**dnaJ (Chaperone protein DnaJ) in Enterococcus faecalis**

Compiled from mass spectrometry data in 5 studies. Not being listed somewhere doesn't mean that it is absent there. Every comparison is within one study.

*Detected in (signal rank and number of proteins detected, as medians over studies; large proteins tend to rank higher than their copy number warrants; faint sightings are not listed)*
* cultured cells  no. 260 of 1700 (3 studies, 140 to 400)
* biofilm (Proteus mirabilis with Enterococcus faecalis)  no. 710 of 5000 (1 study)
* biofilm (Proteus mirabilis with Escherichia coli with Enterococcus faecalis)  no. 780 of 5700 (1 study)

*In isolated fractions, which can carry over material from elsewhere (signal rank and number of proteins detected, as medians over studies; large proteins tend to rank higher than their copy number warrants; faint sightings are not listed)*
* cultured cells, soluble fraction  no. 320 of 1500 (1 study)

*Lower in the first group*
* 4 h vs 1 h after dilution into fresh BHI, in Enterococcus faecalis OG1RF cultures in BHI broth: 1.4-fold (n=3)
* 6 h vs 1 h after dilution into fresh BHI, in Enterococcus faecalis OG1RF cultures in BHI broth: 1.8-fold (n=3)